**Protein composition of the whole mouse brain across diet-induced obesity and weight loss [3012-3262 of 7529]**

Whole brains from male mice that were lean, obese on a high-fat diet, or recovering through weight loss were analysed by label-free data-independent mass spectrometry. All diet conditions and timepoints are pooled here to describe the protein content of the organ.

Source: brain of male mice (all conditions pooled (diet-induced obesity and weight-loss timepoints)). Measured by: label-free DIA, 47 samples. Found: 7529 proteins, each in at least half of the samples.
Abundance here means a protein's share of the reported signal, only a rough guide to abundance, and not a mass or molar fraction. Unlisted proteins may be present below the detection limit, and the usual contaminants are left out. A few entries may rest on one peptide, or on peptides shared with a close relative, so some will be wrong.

| rank | gene name | accession | protein name | amount (ppm) | detected in |
| --- | --- | --- | --- | --- | --- |
| 3012 | Fgfr2 | P21803 | Fibroblast growth factor receptor 2 | 26 | 46/47 |
| 3013 | Shtn1 | Q8K2Q9 | Shootin-1 | 26 | 47/47 |
| 3014 | Gpc3 | Q8CFZ4 | Glypican-3 | 26 | 47/47 |
| 3015 | Tns3 | Q5SSZ5 | Tensin-3 | 26 | 47/47 |
| 3016 | Hspa13 | Q8BM72 | Heat shock 70 kDa protein 13 | 26 | 47/47 |
| 3017 | Tmem19 | Q91W52 | Transmembrane protein 19 | 26 | 47/47 |
| 3018 | Ist1 | Q9CX00 | IST1 homolog | 26 | 47/47 |
| 3019 | Prepl | Q8C167 | Prolyl endopeptidase-like | 26 | 47/47 |
| 3020 | Ctsa | P16675 | Lysosomal protective protein | 26 | 47/47 |
| 3021 | Adcy2 | Q80TL1 | Adenylate cyclase type 2 | 26 | 47/47 |
| 3022 | Prkci | Q62074 | Protein kinase C iota type | 26 | 47/47 |
| 3023 | Higd1a | Q9JLR9 | HIG1 domain family member 1A, mitochondrial | 26 | 47/47 |
| 3024 | Igbp1 | Q61249 | Immunoglobulin-binding protein 1 | 26 | 47/47 |
| 3025 | Endog | O08600 | Endonuclease G, mitochondrial | 26 | 47/47 |
| 3026 | Fam3c | Q91VU0 | Protein FAM3C | 26 | 47/47 |
| 3027 | Ranbp2 | Q9ERU9 | E3 SUMO-protein ligase RanBP2 | 26 | 47/47 |
| 3028 | Dcun1d1 | Q9QZ73 | DCN1-like protein 1 | 26 | 47/47 |
| 3029 | Fbxo22 | Q78JE5 | F-box only protein 22 | 26 | 47/47 |
| 3030 | Krt8 | P11679 | Keratin, type II cytoskeletal 8 | 26 | 47/47 |
| 3031 | Ildr2 | B5TVM2 | Immunoglobulin-like domain-containing receptor 2 | 26 | 47/47 |
| 3032 | Trappc2l | Q9JME7 | Trafficking protein particle complex subunit 2-like protein | 26 | 47/47 |
| 3033 | Amer2 | Q8CCJ4 | APC membrane recruitment protein 2 | 26 | 47/47 |
| 3034 | Hddc2 | Q3SXD3 | 5'-deoxynucleotidase HDDC2 | 26 | 47/47 |
| 3035 | Tnc | Q80YX1 | Tenascin | 26 | 47/47 |
| 3036 | Acbd6 | Q9D061 | Acyl-CoA-binding domain-containing protein 6 | 26 | 47/47 |
| 3037 | Kyat1 | Q8BTY1 | Kynurenine--oxoglutarate transaminase 1 | 26 | 47/47 |
| 3038 | Arhgap35 | Q91YM2 | Rho GTPase-activating protein 35 | 26 | 47/47 |
| 3039 | Dbndd2 | Q9CRD4 | Dysbindin domain-containing protein 2 | 26 | 47/47 |
| 3040 | Eri3 | Q8C460 | ERI1 exoribonuclease 3 | 26 | 47/47 |
| 3041 | Chkb | O55229 | Choline/ethanolamine kinase | 26 | 47/47 |
| 3042 | Rbm22 | Q8BHS3 | Pre-mRNA-splicing factor RBM22 | 26 | 47/47 |
| 3043 | Katnal1 | Q8K0T4 | Katanin p60 ATPase-containing subunit A-like 1 | 26 | 47/47 |
| 3044 | Rgs8 | Q8BXT1 | Regulator of G-protein signaling 8 | 26 | 47/47 |
| 3045 | Fxn | O35943 | Frataxin, mitochondrial | 26 | 47/47 |
| 3046 | Ube3c | Q80U95 | Ubiquitin-protein ligase E3C | 26 | 47/47 |
| 3047 | Cops7b | Q8BV13 | COP9 signalosome complex subunit 7b | 26 | 47/47 |
| 3048 | Usp4 | P35123 | Ubiquitin carboxyl-terminal hydrolase 4 | 26 | 47/47 |
| 3049 | Vps18 | Q8R307 | Vacuolar protein sorting-associated protein 18 homolog | 26 | 47/47 |
| 3050 | Sphk2 | Q9JIA7 | Sphingosine kinase 2 | 26 | 47/47 |
| 3051 | Tesc | Q9JKL5 | Calcineurin B homologous protein 3 | 26 | 47/47 |
| 3052 | Nt5e | Q61503 | 5'-nucleotidase | 26 | 47/47 |
| 3053 | Wdr11 | Q8K1X1 | WD repeat-containing protein 11 | 26 | 47/47 |
| 3054 | Glg1 | Q61543 | Golgi apparatus protein 1 | 26 | 47/47 |
| 3055 | Suox | Q8R086 | Sulfite oxidase, mitochondrial | 26 | 47/47 |
| 3056 | Slc39a10 | Q6P5F6 | Zinc transporter ZIP10 | 26 | 47/47 |
| 3057 | Ints7 | Q7TQK1 | Integrator complex subunit 7 | 26 | 47/47 |
| 3058 | Isca1 | Q9D924 | Iron-sulfur cluster assembly 1 homolog, mitochondrial | 26 | 47/47 |
| 3059 | Acp6 | Q8BP40 | Lysophosphatidic acid phosphatase type 6 | 26 | 47/47 |
| 3060 | Ube2r2 | Q6ZWZ2 | Ubiquitin-conjugating enzyme E2 R2 | 26 | 47/47 |
| 3061 | Atxn2 | O70305 | Ataxin-2 | 26 | 47/47 |
| 3062 | Hspg2 | Q05793 | Basement membrane-specific heparan sulfate proteoglycan core protein | 26 | 47/47 |
| 3063 | Rrbp1 | Q99PL5 | Ribosome-binding protein 1 | 26 | 47/47 |
| 3064 | Coq7 | P97478 | NADPH-dependent 3-demethoxyubiquinone 3-hydroxylase, mitochondrial | 26 | 47/47 |
| 3065 | Osbpl2 | Q8BX94 | Oxysterol-binding protein-related protein 2 | 26 | 47/47 |
| 3066 | Cd38 | P56528 | ADP-ribosyl cyclase/cyclic ADP-ribose hydrolase 1 | 26 | 47/47 |
| 3067 | Prrc2c | Q3TLH4 | Protein PRRC2C | 26 | 47/47 |
| 3068 | Myo1c | Q9WTI7 | Unconventional myosin-Ic | 26 | 47/47 |
| 3069 | Rgs14 | P97492 | Regulator of G-protein signaling 14 | 26 | 47/47 |
| 3070 | Tkfc | Q8VC30 | Triokinase/FMN cyclase | 26 | 47/47 |
| 3071 | Ehmt1 | Q5DW34 | Histone-lysine N-methyltransferase EHMT1 | 26 | 45/47 |
| 3072 | Rin1 | Q921Q7 | Ras and Rab interactor 1 | 26 | 47/47 |
| 3073 | Pin4 | Q9CWW6 | Peptidyl-prolyl cis-trans isomerase NIMA-interacting 4 | 26 | 47/47 |
| 3074 | Q8WUR0 | Q8WUR0 | Protein C19orf12 homolog | 26 | 47/47 |
| 3075 | Pigs | Q6PD26 | GPI-anchor transamidase component PIGS | 26 | 47/47 |
| 3076 | Gatm | Q9D964 | Glycine amidinotransferase, mitochondrial | 26 | 47/47 |
| 3077 | Tusc2 | Q9WVF8 | Tumor suppressor candidate 2 | 26 | 47/47 |
| 3078 | Celf4 | Q7TSY6 | CUGBP Elav-like family member 4 | 25 | 47/47 |
| 3079 | Mybl2 | P48972 | Myb-related protein B | 25 | 47/47 |
| 3080 | Nme3 | Q9WV85 | Nucleoside diphosphate kinase 3 | 25 | 47/47 |
| 3081 | Dhrs7b | Q99J47 | Dehydrogenase/reductase SDR family member 7B | 25 | 47/47 |
| 3082 | Ttc9b | Q9D6E4 | Tetratricopeptide repeat protein 9B | 25 | 47/47 |
| 3083 | Selenoo | Q9DBC0 | Protein adenylyltransferase SelO, mitochondrial | 25 | 47/47 |
| 3084 | Ergic2 | Q9CR89 | Endoplasmic reticulum-Golgi intermediate compartment protein 2 | 25 | 47/47 |
| 3085 | Mcat | Q8R3F5 | Malonyl-CoA-acyl carrier protein transacylase, mitochondrial | 25 | 47/47 |
| 3086 | Slc18a2 | Q8BRU6 | Synaptic vesicular amine transporter | 25 | 47/47 |
| 3087 | Ankfy1 | Q810B6 | Rabankyrin-5 | 25 | 47/47 |
| 3088 | Fbxo7 | Q3U7U3 | F-box only protein 7 | 25 | 47/47 |
| 3089 | Slmap | Q3URD3 | Sarcolemmal membrane-associated protein | 25 | 47/47 |
| 3090 | Luzp1 | Q8R4U7 | Leucine zipper protein 1 | 25 | 47/47 |
| 3091 | Elfn2 | Q68FM6 | Protein phosphatase 1 regulatory subunit 29 | 25 | 47/47 |
| 3092 | Coq3 | Q8BMS4 | Ubiquinone biosynthesis O-methyltransferase, mitochondrial | 25 | 47/47 |
| 3093 | Hars2 | Q99KK9 | Histidine--tRNA ligase, mitochondrial | 25 | 47/47 |
| 3094 | Nudcd3 | Q8R1N4 | NudC domain-containing protein 3 | 25 | 47/47 |
| 3095 | Tra2a | Q6PFR5 | Transformer-2 protein homolog alpha | 25 | 47/47 |
| 3096 | Ralbp1 | Q62172 | RalA-binding protein 1 | 25 | 47/47 |
| 3097 | Arih1 | Q9Z1K5 | E3 ubiquitin-protein ligase ARIH1 | 25 | 47/47 |
| 3098 | Dpm1 | O70152 | Dolichol-phosphate mannosyltransferase subunit 1 | 25 | 47/47 |
| 3099 | Dzank1 | Q8C008 | Double zinc ribbon and ankyrin repeat-containing protein 1 | 25 | 47/47 |
| 3100 | Ppox | P51175 | Protoporphyrinogen oxidase | 25 | 47/47 |
| 3101 | RtcA | Q9D7H3 | RNA 3'-terminal phosphate cyclase | 25 | 47/47 |
| 3102 | Specc1 | Q5SXY1 | Cytospin-B | 25 | 47/47 |
| 3103 | Map1s | Q8C052 | Microtubule-associated protein 1S | 25 | 47/47 |
| 3104 | Cep76 | Q0VEJ0 | Centrosomal protein of 76 kDa | 25 | 47/47 |
| 3105 | Ttl | P38585 | Tubulin--tyrosine ligase | 25 | 47/47 |
| 3106 | Pcdh15 | Q99PJ1 | Protocadherin-15 | 25 | 46/47 |
| 3107 | Begain | Q68EF6 | Brain-enriched guanylate kinase-associated protein | 25 | 47/47 |
| 3108 | Lpcat4 | Q6NVG1 | Lysophospholipid acyltransferase LPCAT4 | 25 | 47/47 |
| 3109 | Lamtor3 | O88653 | Ragulator complex protein LAMTOR3 | 25 | 47/47 |
| 3110 | Chrm1 | P12657 | Muscarinic acetylcholine receptor M1 | 25 | 47/47 |
| 3111 | Fxyd6 | Q9D164 | FXYD domain-containing ion transport regulator 6 | 25 | 47/47 |
| 3112 | Marchf5 | Q3KNM2 | E3 ubiquitin-protein ligase MARCHF5 | 25 | 47/47 |
| 3113 | Daam1 | Q8BPM0 | Disheveled-associated activator of morphogenesis 1 | 25 | 47/47 |
| 3114 | Gcat | O88986 | 2-amino-3-ketobutyrate coenzyme A ligase, mitochondrial | 25 | 47/47 |
| 3115 | Ift22 | Q9DAI2 | Intraflagellar transport protein 22 homolog | 25 | 47/47 |
| 3116 | Txndc12 | Q9CQU0 | Thioredoxin domain-containing protein 12 | 25 | 47/47 |
| 3117 | Clpb | Q60649 | Mitochondrial disaggregase | 25 | 47/47 |
| 3118 | Micu1 | Q8VCX5 | Calcium uptake protein 1, mitochondrial | 25 | 47/47 |
| 3119 | Vipas39 | Q8BGQ1 | Spermatogenesis-defective protein 39 homolog | 25 | 47/47 |
| 3120 | Ubqln4 | Q99NB8 | Ubiquilin-4 | 25 | 47/47 |
| 3121 | C2cd4c | Q5HZI2 | C2 calcium-dependent domain-containing protein 4C | 25 | 47/47 |
| 3122 | Cldnd1 | Q9CQX5 | Claudin domain-containing protein 1 | 25 | 47/47 |
| 3123 | Ccdc93 | Q7TQK5 | Coiled-coil domain-containing protein 93 | 25 | 47/47 |
| 3124 | Sacs | Q9JLC8 | Sacsin | 25 | 47/47 |
| 3125 | Tpr | F6ZDS4 | Nucleoprotein TPR | 25 | 47/47 |
| 3126 | Ptpmt1 | Q66GT5 | Phosphatidylglycerophosphatase and protein-tyrosine phosphatase 1 | 25 | 47/47 |
| 3127 | Cpsf7 | Q8BTV2 | Cleavage and polyadenylation specificity factor subunit 7 | 25 | 47/47 |
| 3128 | Tpbg | Q9Z0L0 | Trophoblast glycoprotein | 25 | 47/47 |
| 3129 | Serpina3m | Q03734 | Serine protease inhibitor A3M | 25 | 47/47 |
| 3130 | Lysmd2 | Q9D7V2 | LysM and putative peptidoglycan-binding domain-containing protein 2 | 25 | 47/47 |
| 3131 | Gna12 | P27600 | Guanine nucleotide-binding protein subunit alpha-12 | 25 | 47/47 |
| 3132 | Hnrnpul1 | Q8VDM6 | Heterogeneous nuclear ribonucleoprotein U-like protein 1 | 25 | 47/47 |
| 3133 | Mlycd | Q99J39 | Malonyl-CoA decarboxylase, mitochondrial | 25 | 47/47 |
| 3134 | Arhgap21 | Q6DFV3 | Rho GTPase-activating protein 21 | 25 | 47/47 |
| 3135 | Timm10b | Q9WV96 | Mitochondrial import inner membrane translocase subunit Tim10 B | 25 | 47/47 |
| 3136 | Mcrip1 | Q3UGS4 | Mapk-regulated corepressor-interacting protein 1 | 25 | 47/47 |
| 3137 | Cdc5l | Q6A068 | Cell division cycle 5-like protein | 25 | 47/47 |
| 3138 | Ptprm | P28828 | Receptor-type tyrosine-protein phosphatase mu | 25 | 47/47 |
| 3139 | Ptcd3 | Q14C51 | Small ribosomal subunit protein mS39 | 25 | 47/47 |
| 3140 | Sec23b | Q9D662 | Protein transport protein Sec23B | 25 | 47/47 |
| 3141 | Med23 | Q80YQ2 | Mediator of RNA polymerase II transcription subunit 23 | 25 | 47/47 |
| 3142 | Gucy1a1 | Q9ERL9 | Guanylate cyclase soluble subunit alpha-1 | 25 | 47/47 |
| 3143 | Pgk2 | P09041 | Phosphoglycerate kinase 2 | 25 | 47/47 |
| 3144 | Ppp3cc | P48455 | Serine/threonine-protein phosphatase 2B catalytic subunit gamma isoform | 25 | 47/47 |
| 3145 | Dglucy | Q8BH86 | D-glutamate cyclase, mitochondrial | 25 | 47/47 |
| 3146 | Crtac1 | Q8R555 | Cartilage acidic protein 1 | 25 | 47/47 |
| 3147 | Pitpnm3 | Q3UHE1 | Membrane-associated phosphatidylinositol transfer protein 3 | 25 | 47/47 |
| 3148 | Slc23a2 | Q9EPR4 | Solute carrier family 23 member 2 | 25 | 47/47 |
| 3149 | Aacs | Q9D2R0 | Acetoacetyl-CoA synthetase | 25 | 47/47 |
| 3150 | Hdac2 | P70288 | Histone deacetylase 2 | 25 | 47/47 |
| 3151 | Cpt1a | P97742 | Carnitine O-palmitoyltransferase 1, liver isoform | 25 | 47/47 |
| 3152 | Emc7 | Q9EP72 | Endoplasmic reticulum membrane protein complex subunit 7 | 24 | 47/47 |
| 3153 | Lamp2 | P17047 | Lysosome-associated membrane glycoprotein 2 | 24 | 47/47 |
| 3154 | Hspbp1 | Q99P31 | Hsp70-binding protein 1 | 24 | 47/47 |
| 3155 | Rac2 | Q05144 | Ras-related C3 botulinum toxin substrate 2 | 24 | 43/47 |
| 3156 | Ak2 | Q9WTP6 | Adenylate kinase 2, mitochondrial | 24 | 47/47 |
| 3157 | Slc7a2 | P18581 | Cationic amino acid transporter 2 | 24 | 47/47 |
| 3158 | Dock9 | Q8BIK4 | Dedicator of cytokinesis protein 9 | 24 | 47/47 |
| 3159 | Chmp3 | Q9CQ10 | Charged multivesicular body protein 3 | 24 | 47/47 |
| 3160 | Tango2 | P54797 | Transport and Golgi organization 2 homolog | 24 | 47/47 |
| 3161 | Prickle2 | Q80Y24 | Prickle-like protein 2 | 24 | 47/47 |
| 3162 | Usp24 | B1AY13 | Ubiquitin carboxyl-terminal hydrolase 24 | 24 | 47/47 |
| 3163 | Nt5m | Q8VCE6 | 5'(3')-deoxyribonucleotidase, mitochondrial | 24 | 47/47 |
| 3164 | Stx4 | P70452 | Syntaxin-4 | 24 | 47/47 |
| 3165 | Lsm12 | Q9D0R8 | Protein LSM12 | 24 | 47/47 |
| 3166 | Clns1a | Q61189 | Methylosome subunit pICln | 24 | 47/47 |
| 3167 | Timm17b | Q9Z0V7 | Mitochondrial import inner membrane translocase subunit Tim17-B | 24 | 47/47 |
| 3168 | Mlc1 | Q8VHK5 | Membrane protein MLC1 | 24 | 47/47 |
| 3169 | Pex5 | O09012 | Peroxisomal targeting signal 1 receptor | 24 | 47/47 |
| 3170 | Cbx5 | Q61686 | Chromobox protein homolog 5 | 24 | 47/47 |
| 3171 | Get4 | Q9D1H7 | Golgi to ER traffic protein 4 homolog | 24 | 47/47 |
| 3172 | Wwox | Q91WL8 | WW domain-containing oxidoreductase | 24 | 47/47 |
| 3173 | Slc5a3 | Q9JKZ2 | Sodium/myo-inositol cotransporter | 24 | 47/47 |
| 3174 | Fdx2 | Q9CPW2 | Ferredoxin-2, mitochondrial | 24 | 47/47 |
| 3175 | Ncoa5 | Q91W39 | Nuclear receptor coactivator 5 | 24 | 47/47 |
| 3176 | Cstf2 | Q8BIQ5 | Cleavage stimulation factor subunit 2 | 24 | 47/47 |
| 3177 | Gjc3 | Q921C1 | Gap junction gamma-3 protein | 24 | 47/47 |
| 3178 | Mrps34 | Q9JIK9 | Small ribosomal subunit protein mS34 | 24 | 47/47 |
| 3179 | Dus3l | Q91XI1 | tRNA-dihydrouridine(47) synthase [NAD(P)(+)]-like | 24 | 47/47 |
| 3180 | Crygd | P04342 | Gamma-crystallin D | 24 | 47/47 |
| 3181 | Cpne2 | P59108 | Copine-2 | 24 | 47/47 |
| 3182 | B2m | P01887 | Beta-2-microglobulin | 24 | 47/47 |
| 3183 | Washc4 | Q3UMB9 | WASH complex subunit 4 | 24 | 47/47 |
| 3184 | Arxes1/Arxes2 | C0HK79 | Adipocyte-related X-chromosome expressed sequence 1 | 24 | 47/47 |
| 3185 | Borcs5 | Q9D920 | BLOC-1-related complex subunit 5 | 24 | 47/47 |
| 3186 | S100a5 | P63084 | Protein S100-A5 | 24 | 44/47 |
| 3187 | Lama2 | Q60675 | Laminin subunit alpha-2 | 24 | 47/47 |
| 3188 | Ptprn2 | P80560 | Receptor-type tyrosine-protein phosphatase N2 | 24 | 47/47 |
| 3189 | Apod | P51910 | Apolipoprotein D | 24 | 47/47 |
| 3190 | Kcnc2 | Q14B80 | Voltage-gated potassium channel KCNC2 | 24 | 47/47 |
| 3191 | Mydgf | Q9CPT4 | Myeloid-derived growth factor | 24 | 47/47 |
| 3192 | Acsl4 | Q9QUJ7 | Long-chain-fatty-acid--CoA ligase 4 | 24 | 47/47 |
| 3193 | Ace | P09470 | Angiotensin-converting enzyme | 24 | 47/47 |
| 3194 | Slc12a6 | Q924N4 | Solute carrier family 12 member 6 | 24 | 47/47 |
| 3195 | Trappc2 | Q9CQP2 | Trafficking protein particle complex subunit 2 | 24 | 47/47 |
| 3196 | Htra1 | Q9R118 | Serine protease HTRA1 | 24 | 47/47 |
| 3197 | Dhodh | O35435 | Dihydroorotate dehydrogenase (quinone), mitochondrial | 24 | 47/47 |
| 3198 | Hdhd3 | Q9CYW4 | Haloacid dehalogenase-like hydrolase domain-containing protein 3 | 24 | 47/47 |
| 3199 | Atg4b | Q8BGE6 | Cysteine protease ATG4B | 24 | 47/47 |
| 3200 | Emc4 | Q9CZX9 | ER membrane protein complex subunit 4 | 24 | 47/47 |
| 3201 | Syap1 | Q9D5V6 | Synapse-associated protein 1 | 24 | 47/47 |
| 3202 | Dagla | Q6WQJ1 | Diacylglycerol lipase-alpha | 24 | 47/47 |
| 3203 | Mrps22 | Q9CXW2 | Small ribosomal subunit protein mS22 | 24 | 47/47 |
| 3204 | Vcam1 | P29533 | Vascular cell adhesion protein 1 | 24 | 47/47 |
| 3205 | Glyr1 | Q922P9 | Cytokine-like nuclear factor N-PAC | 24 | 47/47 |
| 3206 | Slc12a9 | Q99MR3 | Solute carrier family 12 member 9 | 24 | 47/47 |
| 3207 | Elp4 | Q9ER73 | Elongator complex protein 4 | 24 | 47/47 |
| 3208 | Ppp4c | P97470 | Serine/threonine-protein phosphatase 4 catalytic subunit | 24 | 47/47 |
| 3209 | Vps33a | Q9D2N9 | Vacuolar protein sorting-associated protein 33A | 24 | 47/47 |
| 3210 | Sqstm1 | Q64337 | Sequestosome-1 | 24 | 47/47 |
| 3211 | Crocc | Q8CJ40 | Rootletin | 23 | 47/47 |
| 3212 | Gprc5b | Q923Z0 | G-protein coupled receptor family C group 5 member B | 23 | 47/47 |
| 3213 | Tor1a | Q9ER39 | Torsin-1A | 23 | 47/47 |
| 3214 | Ksr1 | Q61097 | Kinase suppressor of Ras 1 | 23 | 47/47 |
| 3215 | Neo1 | P97798 | Neogenin | 23 | 47/47 |
| 3216 | Chn1 | Q91V57 | N-chimaerin | 23 | 47/47 |
| 3217 | Ralgapb | Q8BQZ4 | Ral GTPase-activating protein subunit beta | 23 | 47/47 |
| 3218 | Tanc2 | A2A690 | Protein TANC2 | 23 | 47/47 |
| 3219 | Babam2 | Q8K3W0 | BRISC and BRCA1-A complex member 2 | 23 | 47/47 |
| 3220 | Elapor2 | Q3UZV7 | Endosome/lysosome-associated apoptosis and autophagy regulator family member 2 | 23 | 47/47 |
| 3221 | Nat14 | Q8BVG8 | Probable N-acetyltransferase 14 | 23 | 47/47 |
| 3222 | Nmt2 | O70311 | Glycylpeptide N-tetradecanoyltransferase 2 | 23 | 47/47 |
| 3223 | Xpo5 | Q924C1 | Exportin-5 | 23 | 47/47 |
| 3224 | Cdkl5 | Q3UTQ8 | Cyclin-dependent kinase-like 5 | 23 | 47/47 |
| 3225 | Elp2 | Q91WG4 | Elongator complex protein 2 | 23 | 47/47 |
| 3226 | Glb1 | P23780 | Beta-galactosidase | 23 | 47/47 |
| 3227 | Capn1 | O35350 | Calpain-1 catalytic subunit | 23 | 47/47 |
| 3228 | Smarce1 | O54941 | SWI/SNF-related matrix-associated actin-dependent regulator of chromatin subfamily E member 1 | 23 | 47/47 |
| 3229 | Emc6 | Q9CQW0 | ER membrane protein complex subunit 6 | 23 | 47/47 |
| 3230 | Dr1 | Q91WV0 | Protein Dr1 | 23 | 47/47 |
| 3231 | Rps6ka1 | P18653 | Ribosomal protein S6 kinase alpha-1 | 23 | 47/47 |
| 3232 | Ca3 | P16015 | Carbonic anhydrase 3 | 23 | 47/47 |
| 3233 | Comtd1 | Q8BIG7 | Catechol O-methyltransferase domain-containing protein 1 | 23 | 47/47 |
| 3234 | Ago1 | Q8CJG1 | Protein argonaute-1 | 23 | 47/47 |
| 3235 | Ptprg | Q05909 | Receptor-type tyrosine-protein phosphatase gamma | 23 | 47/47 |
| 3236 | Nucks1 | Q80XU3 | Nuclear ubiquitous casein and cyclin-dependent kinase substrate 1 | 23 | 47/47 |
| 3237 | Lman2l | P59481 | VIP36-like protein | 23 | 47/47 |
| 3238 | Naga | Q9QWR8 | Alpha-N-acetylgalactosaminidase | 23 | 47/47 |
| 3239 | Nap1l5 | Q9JJF0 | Nucleosome assembly protein 1-like 5 | 23 | 47/47 |
| 3240 | Ccdc51 | Q3URS9 | Mitochondrial potassium channel | 23 | 47/47 |
| 3241 | Niban2 | Q8R1F1 | Protein Niban 2 | 23 | 47/47 |
| 3242 | Pcnp | Q6P8I4 | PEST proteolytic signal-containing nuclear protein | 23 | 47/47 |
| 3243 | Cpped1 | Q8BFS6 | Serine/threonine-protein phosphatase CPPED1 | 23 | 47/47 |
| 3244 | Ca5b | Q9QZA0 | Carbonic anhydrase 5B, mitochondrial | 23 | 47/47 |
| 3245 | Setd3 | Q91WC0 | Actin-histidine N-methyltransferase | 23 | 47/47 |
| 3246 | Timm8b | P62077 | Mitochondrial import inner membrane translocase subunit Tim8 B | 23 | 47/47 |
| 3247 | Mob2 | Q8VI63 | MOB kinase activator 2 | 23 | 47/47 |
| 3248 | Mark4 | Q8CIP4 | MAP/microtubule affinity-regulating kinase 4 | 23 | 47/47 |
| 3249 | Ilk | O55222 | Scaffold protein ILK | 23 | 47/47 |
| 3250 | Atg5 | Q99J83 | Autophagy protein 5 | 23 | 47/47 |
| 3251 | Mrpl23 | O35972 | Large ribosomal subunit protein uL23m | 23 | 47/47 |
| 3252 | Map7 | O88735 | Ensconsin | 23 | 47/47 |
| 3253 | Rab31 | Q921E2 | Ras-related protein Rab-31 | 23 | 47/47 |
| 3254 | Plxnd1 | Q3UH93 | Plexin-D1 | 23 | 47/47 |
| 3255 | Tut7 | Q5BLK4 | Terminal uridylyltransferase 7 | 23 | 47/47 |
| 3256 | Dctn6 | Q9WUB4 | Dynactin subunit 6 | 23 | 47/47 |
| 3257 | Wdfy3 | Q6VNB8 | WD repeat and FYVE domain-containing protein 3 | 23 | 47/47 |
| 3258 | Plaat3 | Q8R3U1 | Phospholipase A and acyltransferase 3 | 23 | 47/47 |
| 3259 | Iqgap1 | Q9JKF1 | Ras GTPase-activating-like protein IQGAP1 | 23 | 47/47 |
| 3260 | Pomgnt2 | Q8BW41 | Protein O-linked-mannose beta-1,4-N-acetylglucosaminyltransferase 2 | 23 | 47/47 |
| 3261 | Tusc3 | Q8BTV1 | Dolichyl-diphosphooligosaccharide--protein glycosyltransferase subunit TUSC3 | 23 | 47/47 |
| 3262 | Zyx | Q62523 | Zyxin | 23 | 47/47 |